# PP_0725 TPR domain protein in Pseudomonas putida

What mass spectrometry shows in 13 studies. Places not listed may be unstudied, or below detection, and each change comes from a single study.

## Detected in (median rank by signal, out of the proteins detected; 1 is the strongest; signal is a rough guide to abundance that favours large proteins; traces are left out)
• cultured cells	rank 840 of 2000 (13 studies, middle half 780 to 1100)

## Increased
• Pseudomonas putida KT2440 wild-type strain cultures; acetate vs glucose as carbon source: 1.7x (n=3)
• Pseudomonas putida KT2440 wild-type strain cultures; glucose with acetate vs glucose alone: 1.8x (n=3)
• Pseudomonas putida KT2440 engineered strain 2595; 48 h vs 8 h in deepwell plates: 1.6x (n=3)
• genome-reduced Pseudomonas putida KT2440 SEM1.4 cells grown on acetate minimal medium; gacA E197K and fabB L77P double mutant vs parental strain, both grown in 100 mM acetate: 1.7x (n=4)

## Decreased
• Pseudomonas putida KT2440 CRISPRi strains engineered for isoprenol production; CRISPRi PP_0368+PP_0528+PP_0812 vs control strain: 2x (n=3)
• Pseudomonas putida KT2440 CRISPRi strains engineered for isoprenol production; CRISPRi PP_0368+PP_0812+PP_0814 vs control strain: 1.9x (n=3)

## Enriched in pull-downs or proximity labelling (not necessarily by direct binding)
• Pseudomonas putida KT2440 cells labeled in situ and enriched on streptavidin; PQQ2 probe vs native PQQ: 2.1x (n=4)